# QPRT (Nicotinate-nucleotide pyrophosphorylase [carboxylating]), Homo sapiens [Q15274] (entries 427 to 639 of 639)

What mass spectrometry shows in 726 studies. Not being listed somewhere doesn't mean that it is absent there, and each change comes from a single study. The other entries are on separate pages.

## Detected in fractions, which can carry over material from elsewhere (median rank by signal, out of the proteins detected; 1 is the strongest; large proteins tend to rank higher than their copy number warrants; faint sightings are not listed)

• liver, RIPA-soluble fraction	no. 350 of 2200 (1 study)
• NB-EBC1 cells, plasma membrane	no. 530 of 5000 (1 study)
• angular gyrus, sarkosyl-insoluble fraction	no. 500 of 4000 (1 study)
• HepG2 cells, culture medium	no. 270 of 1100 (1 study)
• JEG-3 cells, extracellular vesicles (Homo sapiens with Zika virus)	no. 360 of 1600 (1 study)
• foreskin fibroblasts, cytoplasm	no. 690 of 5900 (1 study)
• MHCC97L cells, culture medium	no. 300 of 1100 (1 study)
• glioblastoma cells, culture medium	no. 430 of 2300 (1 study)
• urine, extracellular vesicles	no. 480 of 2700 (3 studies, 350 to 540)
• virions (Human betaherpesvirus 5 with Homo sapiens)	no. 500 of 2800 (1 study)
• kidney organoids, extracellular matrix	no. 620 of 3500 (1 study)
• retina, lysis buffer extract	no. 770 of 4400 (1 study)
• pancreatic stellate cells, culture medium	no. 530 of 2100 (1 study)
• 3D bone model, culture medium	no. 640 of 2300 (1 study)
• spinal cord, synaptoneurosomes	no. 1000 of 5500 (1 study)
• IMR-90 cells, soluble fraction	no. 1200 of 7100 (1 study)
• K562 cells, NP-40-soluble fraction	no. 1300 of 5400 (1 study)
• SW480 cells, culture medium	no. 1400 of 5100 (1 study)
• SK-N-BE(2)-C cells, plasma membrane	no. 1400 of 4900 (1 study)
• retina, RIPA buffer extract	no. 1300 of 4600 (1 study)
• HEK293F cells, cytoplasm	no. 1500 of 5700 (1 study)
• engineered vascular tissue, soluble extract	no. 2400 of 8100 (1 study)

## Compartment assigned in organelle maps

• cytosol	U2OS cells, NCI-H1975 cells, Flp-In 293 cells, HFFF2 cells, HEK293 cells, THP-1 cells, iPSC-CMs

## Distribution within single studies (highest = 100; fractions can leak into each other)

• ovary cancer cell lines 100, liver cancer cell lines 97, autonomic ganglia cancer cell lines 97, kidney cancer cell lines 85, down to esophagus cancer cell lines 11
• SK-BR-3 cells 100, HCC70 cells 99, HCC1569 cells 59, BT-549 cells 48, down to HCC1187 cells 29
• HCC1419 cells 100, BT-20 cells 72, MDA-MB-157 cells 59, T47D cells 54, down to CAL-51 cells 21
• HCC1599 cells 100, MDA-MB-468 cells 88, SUM185PE cells 53, HCC2157 cells 51, down to HCC1937 cells 21
• hepatocytes 100, hepatic stellate cells 7, Kupffer cells 4, liver sinusoidal endothelial cells 1
• embryoid bodies 100, induced pluripotent stem cells 58, foreskin fibroblasts 22
• induced pluripotent stem cells 100, HT-29 cells 15, RKO cells 8
• embryoid bodies 100, embryonic stem cells 64, foreskin fibroblasts 50
• embryoid bodies 100, embryonic stem cells 50, foreskin fibroblasts 39
• Caki-2 cells 100, A-498 cells 71, Caki-1 cells 69, ACHN cells 31
• MM1 cells 100, RS4;11 cells 34, ME-1 cells 31, MM6 cells 29, down to OCI-AML5 cells 2
• SK-MEL-3 cells 100, G-361 cells 25, SK-MEL-1 cells 20, RPMI-7951 cells 11, down to SH-4 cells 1
• COG-LL-394h cells 100, Kasumi-10 cells 77, LC4-1 cells 58, ALL-PO cells 54, down to 380 cells 15
• TT cells 100, SU.86.86 cells 1, COR-L24 cells 1
• U2OS cells 100, HEK293T cells 15, RPE1 cells 6, HCT116 cells 3
• HepG2 cells 100, Hep3B cells 100, HuH-1 cells 69, Huh7 cells 59, down to PH5CH hepatocytes 5
• K562 cells 100, MCF7 cells 16, Jurkat cells 11, NCI-H1975 cells 2
• PANC-1 cells 100, AsPC-1 cells 52, MIA PaCa-2 cells 42
• HepG2 cells 100, MCF7 cells 21, K562 cells 11, U2OS cells 9, down to RKO cells 1
• HepG2 cells 100, Hep3B cells 100, HuH-1 cells 69, Huh7 cells 59, down to PH5CM-LTb1 cells 2
• NCI-H1437 cells culture medium 100, NCI-H23 cells culture medium 13, NCI-H1975 cells culture medium 8
• KURAMOCHI cells 100, SK-OV-3 cells 80, CaOV3 cells 34, JHOC-5 cells 33, down to IGROV1 cells 2
• fractions of neural stem cells: cytosol 100, whole 83, nucleus 18
• NOMO-1 cells 100, K562 cells 69, MOLM-16 cells 25

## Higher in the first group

• human A549 lung adenocarcinoma cells; bleomycin (60 ug/mL, 72 h) vs DMSO control: 2.6-fold (n=5)
• adrenal gland tissue from children; adrenocortical tumour vs normal adrenal tissue: 3.3-fold (n=32)
• primary B cells isolated from human peripheral blood and cultured; EBV infection (4 days) vs uninfected: 1.8-fold (n=3)
• primary B cells isolated from human peripheral blood and cultured; EBV infection (7 days) vs uninfected: 4.1-fold (n=3)
• primary B cells isolated from human peripheral blood and cultured; EBV infection (14 days) vs uninfected: 8-fold (n=3)
• primary B cells isolated from human peripheral blood and cultured; EBV infection (28 days) vs uninfected: 11-fold (n=3)
• primary normal human bronchial epithelial cells (NHBE) grown in culture; SARS-CoV-2 infection vs mock, both vehicle-treated: 2.4-fold (n=6)
• human BT474 breast cancer cells; 20 µM E2 vs untreated: 1.7-fold (n=4)
• human CHLA-25 Ewing sarcoma cells with doxycycline-inducible EWSR1-ERG shRNA; doxycycline-induced EWSR1-ERG knockdown vs untreated: 2-fold (n=3)
• differentiated epithelial cells of human colon organoids grown in vitro vs stem cells of human colon organoids grown in vitro; differentiated cells vs stem cells: 2.1-fold (n=3)
• normal human dermal fibroblasts cultured in vitro; conversion into adipocyte-like cells vs non-converted fibroblasts: 3-fold (n=6)
• adipocytes differentiated in culture from stromal vascular fraction cells of human subcutaneous adipose tissue; rosiglitazone vs solvent control: 3.8-fold (n=7)
• embryoid bodies differentiated from human hi12 iPSCs vs human hi12 induced pluripotent stem cells; embryoid bodies vs iPSCs: 1.6-fold (n=3)
• embryoid bodies differentiated from human H9 embryonic stem cells vs human H9 embryonic stem cells; embryoid body differentiation vs undifferentiated stem cells: 1.5-fold (n=3)
• embryoid bodies differentiated from human HS980 embryonic stem cells vs human HS980 embryonic stem cells; embryoid body differentiation vs undifferentiated stem cells: 2-fold (n=3)
• human EW-3 Ewing sarcoma cells with doxycycline-inducible EWSR1-ERG shRNA; doxycycline-induced EWSR1-ERG knockdown vs untreated: 2.3-fold (n=3)
• human EW-7 Ewing sarcoma cells with doxycycline-inducible EWSR1-FLI1 shRNA; doxycycline-induced EWSR1-FLI1 knockdown vs untreated: 1.7-fold (n=3)
• human HEK293 cells; alternative oxidase expression vs none, in COX6B1 knockout cells: 2.6-fold (n=3, technical repeats)
• human HEK293 cells; AOX expression in COX6B1 knockout vs COX6B1 knockout: 2.2-fold (n=3)
• human HEK293T cells; chronic heat stress 39 °C for 4 days vs 37 °C, wild type: 1.6-fold (n=3)
• human HEK293T cells; chronic heat stress 39 °C for 4 days vs 37 °C, Hsp90α knockout: 1.7-fold (n=3)
• human HEK293T cells; chronic heat stress 39 °C for 4 days vs 37 °C, Hsp90β knockout: 1.5-fold (n=3)
• human HEK293T cells; NDUFAF4 knockout vs wild type: 1.5-fold (n=3)
• human HEK293T cells; NDUFB10 knockout vs wild type: 1.6-fold (n=3)
• CD34-positive hematopoietic stem cells from mobilized peripheral blood of healthy donors, expanded in vitro; 14 days on 2D polystyrene vs day 0: 4.3-fold (n=4)
• CD34-positive hematopoietic stem cells from mobilized peripheral blood of healthy donors, expanded in vitro; 14 days on 3D PDMS scaffolds vs day 0: 3.9-fold (n=4)
• human induced pluripotent stem cells undergoing hepatogenic differentiation; day 12 of hepatogenic differentiation vs day 0 undifferentiated: 6-fold (n=4)
• human induced pluripotent stem cells undergoing hepatogenic differentiation; day 12 of HC3X differentiation vs day 0 undifferentiated: 7.2-fold (n=4)
• human induced pluripotent stem cells undergoing hepatogenic differentiation; day 20 of HC3X differentiation vs day 0 undifferentiated: 7.5-fold (n=4)
• human HL-60 clone 15 cells; sodium butyrate plus IL-5 (5 days) vs undifferentiated: 1.7-fold (n=4)
• NP-40-insoluble fraction of human IMR90 lung fibroblasts; replicative senescent vs proliferative: 2.6-fold (n=4)
• NP-40-insoluble fraction of human IMR90 lung fibroblasts; replicative senescent vs proliferative, both ATP-supplemented: 2.5-fold (n=4)
• NP-40-soluble fraction of human IMR90 lung fibroblasts; replicative senescent vs proliferative: 5.1-fold (n=4)
• NP-40-soluble fraction of human IMR90 lung fibroblasts; replicative senescent vs proliferative, both ATP-supplemented: 5.6-fold (n=4)
• total lysate of human IMR90 lung fibroblasts; replicative senescent vs proliferative: 4.6-fold (n=4)
• proliferative early-passage human IMR90 lung fibroblasts; serum starvation (0.01% FBS, 1 day) vs complete medium: 5.2-fold (n=3)
• human IMR90 lung fibroblasts; replicative senescent vs proliferative cells: 3.2-fold (n=4)
• human IMR90 lung fibroblasts; replicative senescence vs proliferative cells: 4.3-fold (n=4)
• human IMR90 lung fibroblasts; replicative senescence vs proliferative: 3.9-fold (n=4)
• human IMR90 lung fibroblasts; replicative senescence vs proliferative, both treated with 8 uM Bortezomib for 4 h: 4-fold (n=4)
• induced hepatocytes differentiated from human iPSCs in culture vs human induced pluripotent stem cells; induced hepatocytes vs iPSCs, both control: 4-fold (n=5)
• H9 human embryonic stem cells differentiating into induced neurons by NGN2 induction; day 1 vs day 0 of neuronal differentiation: 1.3-fold (n=2)
• H9 human embryonic stem cells differentiating into induced neurons by NGN2 induction; day 2 vs day 0 of neuronal differentiation: 1.9-fold (n=2)
• H9 human embryonic stem cells differentiating into induced neurons by NGN2 induction; day 4 vs day 0 of neuronal differentiation: 2.6-fold (n=2)
• H9 human embryonic stem cells differentiating into induced neurons by NGN2 induction; day 6 vs day 0 of neuronal differentiation: 2.8-fold (n=2); this study has 3 more such comparisons
• human iPSC-derived cells carrying doxycycline-inducible NGN2, cultured feeder-free; day 7 of neuronal induction vs undifferentiated iPSCs: 2.1-fold (n=3)
• human iPSC-derived cells carrying doxycycline-inducible NGN2, cultured feeder-free; day 14 of neuronal induction vs undifferentiated iPSCs: 1.8-fold (n=3)
• human induced pluripotent stem cells differentiated into keratinocytes in culture; day 17 of differentiation vs day 0: 3.1-fold (n=5)
• human KOLF2.1J iPSCs differentiated into neurons in culture; day 7 of neuronal differentiation vs undifferentiated iPSCs: 1.7-fold (n=5)
• human KOLF2.1J iPSCs differentiated into neurons in culture; day 10 of neuronal differentiation vs undifferentiated iPSCs: 3.1-fold (n=5)
• human KOLF2.1J iPSCs differentiated into neurons in culture; day 14 of neuronal differentiation vs undifferentiated iPSCs: 3.3-fold (n=5)
• human KOLF2.1J iPSCs differentiated into neurons in culture; day 21 of neuronal differentiation vs undifferentiated iPSCs: 2.6-fold (n=5)
• human KOLF2.1J iPSCs differentiated into neurons in culture; day 28 of neuronal differentiation vs undifferentiated iPSCs: 1.7-fold (n=5)
• human Ff-I01 iPSCs differentiated into hepatocyte-like cells in 2D culture; day 17 of differentiation vs day 0 iPSCs: 1.9-fold (n=2)
• human Ff-I01 iPSCs differentiated into hepatocyte-like cells in 2D culture; day 21 of differentiation vs day 0 iPSCs: 2.8-fold (n=3)
• human JeKo-1 mantle cell lymphoma cells with CRISPR activation; RNF19B activation vs non-targeting control, both after CTL019 CAR-T cells: 1.6-fold (n=3)
• lysosomes isolated by Lyso-IP from human K562 CRISPRi cells (total lysosomal extract); ATP6V1E1 knockdown vs non-targeting control: 1.5-fold (n=3)
• human K562 cells stably transduced with a lentiviral vector; LIN28A overexpression vs empty vector: 1.4-fold (n=3)
• human MCF7 breast cancer cells; miR-200c knockout vs wild type, both treated with 5 µM doxorubicin for 6 h: 1.6-fold (n=3)
• human MCF-7 breast cancer cells FACS-sorted from 3D spheroids; co-culture with neural progenitor cells vs spheroids alone: 2.1-fold (n=4)
• extracellular vesicles secreted by human MOLM-14 acute myeloid leukemia cells; 100 nM crenolanib vs DMSO control: 1.3-fold (n=3)
• primary human monocyte-derived macrophages differentiated in vitro from blood CD14+ monocytes; M2a (M-CSF, then IL-4 and IL-13) vs M1 (GM-CSF, then LPS and IFN-γ): quantified only in M2a (n=4)
• primary human monocyte-derived macrophages differentiated in vitro from blood CD14+ monocytes; M2c (M-CSF, then IL-10) vs M1 (GM-CSF, then LPS and IFN-γ): quantified only in M2c (n=4)
• primary human myotubes differentiated in culture from skeletal muscle myoblasts in serum-free medium; IGF1 supplementation vs none, day 7 of differentiation: 4.2-fold (n=4)
• primary human myotubes differentiated in culture from skeletal muscle myoblasts in serum-free medium; IGF1 supplementation vs none, day 8 of differentiation: 5.9-fold (n=4)
• primary human myotubes differentiated in culture from skeletal muscle myoblasts in serum-free medium; IGF1 supplementation vs none, day 9 of differentiation: 6.7-fold (n=4)
• primary human myotubes differentiated in culture from skeletal muscle myoblasts in serum-free medium; IGF1 supplementation vs none, day 10 of differentiation: 5.6-fold (n=4)
• primary human myotubes differentiated in culture from skeletal muscle myoblasts in serum-free medium; day 10 vs day 1 of differentiation, with IGF1: 7.3-fold (n=4)
• human OCI-Ly18 diffuse large B cell lymphoma cells; DOT1L inhibitor plus EZH2 inhibitor vs DMSO: 1.7-fold (n=4)
• human OE33 oesophageal adenocarcinoma cells; radioresistant OE33R vs parental radiosensitive OE33P: quantified only in radioresistant (n=4)
• human OMM2.5 uveal melanoma cells expressing Cas9 with a doxycycline-inducible CDS2 sgRNA; doxycycline-induced CDS2 knockout vs DMSO vehicle: 1.6-fold (n=3)
• human PANC-1 pancreatic cancer cells; RMC-7977 (24 h) vs DMSO: 1.7-fold (n=3)
• human PANC-1 pancreatic cancer cells; RMC-7977 (168 h) vs DMSO: 4.7-fold (n=3)
• formalin-fixed paraffin-embedded pancreas tissue from people; pancreatoblastoma vs normal: 3.4-fold (n=9)
• pancreatic cells differentiated in vitro from human embryonic stem cell line HUES8; day 59 duct-like organoids vs day 13 pancreatic progenitors: 2-fold (n=3)
• human ReNcell neural stem cells differentiated into neurons; day 3 vs day 0 of neuronal induction, 2D culture: 2.4-fold (n=2)
• human ReNcell neural stem cells differentiated into neurons; day 8 vs day 0 of neuronal induction, 2D culture: 4.2-fold (n=2)
• human ReNcell neural stem cells differentiated into neurons; day 18 vs day 0 of neuronal induction, 2D culture: 14-fold (n=2)
• human ReNcell neural stem cells differentiated into neurons; day 3 vs day 0 of neuronal induction, 3D culture: 4.8-fold (n=2); this study has 2 more such comparisons
• human RPTEC/TERT1 renal proximal tubular epithelial cells; FLCN knockout vs FLCN wild-type: quantified only in FLCN knockout (n=3)
• human SH-SY5Y neuroblastoma cells; differentiated vs undifferentiated, wild type: 1.8-fold (n=3)
• human SH-SY5Y neuroblastoma cells; retinoic acid in 3% FBS for 6 days vs undifferentiated: 1.7-fold (n=3)
• human SH-SY5Y neuroblastoma cells; retinoic acid then retinoic acid plus TPA in 3% FBS for 6 days vs undifferentiated: 1.6-fold (n=3)
• human SH-SY5Y neuroblastoma cells; differentiation for 10 days vs undifferentiated, wild type: 3.9-fold (n=3)
• human SW620 colorectal adenocarcinoma cells vs human SW480 colorectal adenocarcinoma cells; SW620 vs SW480 cells: 2.3-fold (n=3)
• laser-microdissected grey matter of temporal cortex from human post-mortem brain; semantic dementia vs non-demented controls: 2-fold (n=22)
• post-mortem middle temporal lobe grey matter from human donors; early-onset Alzheimer's disease vs age-matched cognitively unimpaired younger controls: 3.3-fold (n=11)
• post-mortem middle temporal lobe grey matter from human donors; late-onset Alzheimer's disease vs age-matched cognitively unimpaired older controls: 2-fold (n=31)
• human WERI-RB1 retinoblastoma cells; etoposide-resistant WERI-ETOR vs parental WERI-RB1: 2.2-fold (n=5)

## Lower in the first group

• human A1847 ovarian cancer cells; dBET6-resistant vs parental: 2.2-fold (n=4)
• human A1847 ovarian cancer cells; thalidomide-degrader-resistant vs parental: 2.1-fold (n=4)
• ascending colon biopsies from pediatric patients; Crohn's disease affected area vs control: 2.6-fold (n=32)
• primary normal human bronchial epithelial cells (NHBE) grown in culture; DZNep vs vehicle, SARS-CoV-2 infected: 2.7-fold (n=6)
• human C3A hepatocellular carcinoma cells; 3D culture vs 2D culture: 1.8-fold (n=3)
• human Caki-1 clear cell renal carcinoma cells; ERRα shRNA knockdown vs control shRNA: 1.9-fold (n=3)
• human pluripotent stem cell-derived cardiac organoids (DM-matured) with corrected DSP gene; INCB054329 vs vehicle in DSP-corrected organoids: 1.5-fold (n=4)
• colorectal cancer patient-derived organoid cells expanded in culture; interferon gamma (600 ng/ml, 48 h) vs DMSO vehicle control: 1.7-fold (n=3)
• 10-week cortical organoids differentiated from human induced pluripotent stem cells vs human induced pluripotent stem cells (UCLiOO017-A-1 line); cortical organoids (IDMA medium) vs undifferentiated iPSCs: 13-fold (n=3)
• 10-week cortical organoids differentiated from human induced pluripotent stem cells vs human induced pluripotent stem cells (UCLiOO017-A-1 line); cortical organoids (BrainPhys medium) vs undifferentiated iPSCs: 4.2-fold (n=3)
• human CRL-1620 brain cancer cells; Plasmax vs DMEM culture medium: 2.6-fold (n=3)
• microdissected parenchymal regions of pancreas from pancreatic ductal adenocarcinoma patients; neoplastic parenchyma vs histologically healthy acinar parenchyma: 4.1-fold (n=9)
• laser-microdissected epithelial cells from human fallopian tube lesions and high-grade serous carcinoma; STIL vs FOXJ1-negative epithelium: 1.7-fold (n=8)
• left ventricular myocardium of adult women; non-peripartum cardiomyopathy vs healthy donors: 2-fold (n=4)
• human HEK293T cells; NDUFS2 knockout vs wild type: 2.5-fold (n=3)
• immature hepatocytes (day 16 of differentiation) derived from human embryonic stem cells; HNF4A DNA-binding domain deletion vs wild type, at day 16: 1.8-fold (n=4)
• human HFF-1 foreskin fibroblasts; HCMV infection (72 h) vs mock, in wild-type cells: 1.7-fold (n=4)
• human HFF-1 foreskin fibroblasts; HCMV infection (72 h) vs mock, in ZAP knockout cells: 1.8-fold (n=4)
• human Huh7 hepatoma cells; MERS-CoV infection (24 h) vs mock: 1.3-fold (n=3)
• human hiPSC-derived Ngn2-induced neurons vs human hiPSCs; Ngn2-induced neurons (18 days) vs hiPSCs: 2.3-fold (n=2)
• human iPSC-derived NGN2-induced glial-free excitatory neurons (igNeurons) differentiated from iPSCs; day 40 neurons vs undifferentiated iPSCs: 1.9-fold (n=3)
• human iPSC-derived endothelial cells vs human induced pluripotent stem cells; iPSC-derived endothelial cells (day 21) vs undifferentiated iPSCs: 11-fold (n=3)
• human induced pluripotent stem cells differentiated into keratinocytes in culture; passage 0 vs day 17 of differentiation: 2.5-fold (n=5)
• human NGN3-inducible iPSC-derived neurons (NGN3m line) differentiated in culture; day 5 vs day 3 of doxycycline-induced NGN3 differentiation: 1.9-fold (n=3)
• human Ff-I01 iPSCs differentiated into hepatocyte-like cells in 2D culture; day 7 of differentiation vs day 0 iPSCs: 2.1-fold (n=3)
• human K029A melanoma cells; chronic BRAF-inhibitor resistant vs parental, both DMSO-treated: 22-fold (n=3)
• human K562 chronic myeloid leukemia cells and their imatinib-resistant derivative ImR; imatinib-resistant ImR vs parental K562, both drug-free: 2.7-fold (n=4)
• formalin-fixed paraffin-embedded kidney transplant biopsies from patients; polyomavirus BK nephropathy vs stable graft function control: 3.7-fold (n=5, technical repeats)
• liver tissue from patients with hepatocellular carcinoma; hepatocellular carcinoma tumor vs adjacent non-tumor tissue: 3-fold (n=124)
• formalin-fixed paraffin-embedded liver tissue from patients with hepatocellular carcinoma; lymphocyte-rich hepatocellular carcinoma vs adjacent normal tissue: 2.4-fold (n=13)
• RIPA-soluble protein fraction of human liver tissue; severe alcohol-related hepatitis vs healthy liver: 3.2-fold (n=11)
• RIPA-soluble protein fraction of human liver tissue; alcohol-related cirrhosis vs healthy liver: 2.4-fold (n=11)
• early-stage non-small cell lung cancer tumours; squamous cell carcinoma vs adenocarcinoma: 1.4-fold (n=32)
• early-stage non-small cell lung cancer tumours; large cell neuroendocrine carcinoma vs adenocarcinoma: 1.4-fold (n=10)
• human MCF7 breast cancer cells; STARD7 shRNA knockdown vs control shRNA: 1.6-fold (n=3)
• human MCF-7 breast cancer cells; human plasma-like medium vs conventional DMEM, both in 2D culture: 2.5-fold (n=4)
• human MCF-7 breast cancer cells; human plasma-like medium vs conventional DMEM, both in 3D culture: 1.6-fold (n=4)
• human MCF7 breast cancer cells; long-term estrogen-deprived (LTED) vs parental, both serum-starved and unstimulated: 10-fold (n=3)
• human MCF7 breast cancer cells; long-term estrogen-deprived (LTED) cells in their own estrogen-free medium vs parental cells in normal medium: 4.4-fold (n=3)
• human MCF7 breast cancer cells; tamoxifen-resistant (TAMR) cells with 4-hydroxytamoxifen vs parental cells in normal medium: quantified only in parental (n=3)
• human MCF7 breast cancer cells; long-term estrogen deprivation vs parental regular medium: 4.9-fold (n=3)
• in vitro polarized macrophages derived from blood monocytes of healthy donors; M1 polarization (LPS + IFN-gamma) vs M2 polarization (IL-4 + IL-13): 8.5-fold (n=3)
• monocyte-derived myeloid cells from healthy human blood donors; CAF-induced MDSC vs immature dendritic cells: quantified only in Immature DC (n=3)
• patient-derived organoids from metastatic prostate cancer (line B110L); olaparib plus abiraterone vs olaparib alone (24 h): 1.5-fold (n=2)
• human induced pluripotent stem cell-derived retinal pigment epithelium monolayers; 12 h after enzymatic dissociation vs undissociated monolayer: 1.3-fold (n=3)
• human induced pluripotent stem cell-derived retinal pigment epithelium monolayers; 48 h after enzymatic dissociation vs undissociated monolayer: 1.8-fold (n=3)
• in vitro differentiated human SGBS adipocytes; 10 µM TBBPA vs DMSO (8 days): 3.5-fold (n=4)
• in vitro differentiated human SGBS adipocytes; 10 µM TCBPA vs DMSO (8 days): 2.7-fold (n=4)
• patient-derived SU-DIPGXIII diffuse midline glioma cells; FB23-2 (8 µM, 24 h) vs DMSO: quantified only in DMSO control (n=3)
• PMA-differentiated human THP-1 macrophages; M1-like polarization (IFN-gamma + LPS) vs M0 macrophages: 1.6-fold (n=3)

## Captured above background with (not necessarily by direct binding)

• lysosome immunoprecipitates (LysoIP, HA-tagged) from patient-derived glioblastoma stem-like cells vs FLAG-tag control immunoprecipitates from patient-derived glioblastoma stem-like cells; HA lysosome IP vs FLAG control IP, both DMSO-treated: 3-fold (n=4)
• acyl-biotin exchange streptavidin pull-downs from human HEK293 cells; hydroxylamine-treated (S-palmitoylated protein enrichment) vs no hydroxylamine control: quantified only in hydroxylamine (n=4)
• anti-TOPBP1 or control IgG pull-downs from human HEK293TN cells; anti-TOPBP1 pull-down vs control IgG pull-down: quantified only in TOPBP1 IP (n=9)

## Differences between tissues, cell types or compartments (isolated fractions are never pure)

• extracellular vesicles isolated by density gradient from postmortem brain tissue of individuals with Alzheimer's disease; density fraction 4 (endo-lysosomal-enriched EVs) vs fraction 1 (plasma membrane-enriched EVs): 2-fold lower (n=8)
• extracellular vesicles isolated by density gradient from postmortem brain tissue of individuals with Alzheimer's disease; density fraction 7 (mitochondria-enriched EVs) vs fraction 4 (endo-lysosomal-enriched EVs): 2-fold lower (n=8)
• extracellular vesicles isolated by density gradient from postmortem brain tissue of individuals with Alzheimer's disease; density fraction 8 vs fraction 1: 3.9-fold lower (n=5)
• conditioned medium of human DiFi colorectal cancer cells; exomeres vs extracellular vesicle pellet, 2D culture: 5.8-fold higher (n=3)
• Homo sapiens; fibroblasts vs iPSCs: 2.6-fold lower (n=3)
• Homo sapiens HEK293F cells; nuclear fraction vs cytoplasmic fraction: quantified only in cytoplasm input (n=4)
• Homo sapiens; hepatic stellate cells vs hepatocytes: 14-fold lower (n=3)
• Homo sapiens; HepG2 cells vs PH5CH hepatocytes: 17-fold higher (n=3)
• Homo sapiens; HLE cells vs PH5CH hepatocytes: 5.1-fold higher (n=3)
• Homo sapiens; HT-29 cells vs iPSCs: 6.5-fold lower (n=3)
• Homo sapiens; HUVECs vs iPSCs: quantified only in iPSC (n=3)
• Homo sapiens; hiPS cells vs HEK293 cells, both carrying inducible KRAB-dCas9: 5.7-fold higher (n=3)
• Homo sapiens iPSC-derived cortical neurons; neurites vs somata, wild-type ZNF804A: 1.6-fold higher (n=5)
• Homo sapiens; KURAMOCHI vs OVSAHO cells: 3.4-fold higher (n=6)
• Homo sapiens; KURAMOCHI vs NIHOVCAR3 cells: 10-fold higher (n=6)
• Homo sapiens; KURAMOCHI vs CAOV3 cells: 2.9-fold higher (n=6)
• Homo sapiens; liver sinusoidal endothelial cells vs hepatocytes: 59-fold lower (n=3)
• human neural stem cells; nucleus vs whole cell input: 3.9-fold lower (n=4)
• human neural stem cells; nucleus vs cytosol: 4.7-fold lower (n=4)
• Homo sapiens; hSYN1::dTomato+ neurons vs SOX2::EGFP+ progenitors at day 60: 1.6-fold lower (n=3)
• Homo sapiens; hSYN1::dTomato+ neurons vs SOX2::EGFP+ progenitors at day 90: 1.7-fold lower (n=3)
• Homo sapiens; RKO cells vs iPSCs: 12-fold lower (n=3)
• Homo sapiens; skull vs pelvis: 1.5-fold lower (n=15)
• Homo sapiens trophectoderm stem cells; extracellular vesicles vs whole cell lysate: 1.7-fold higher (n=6)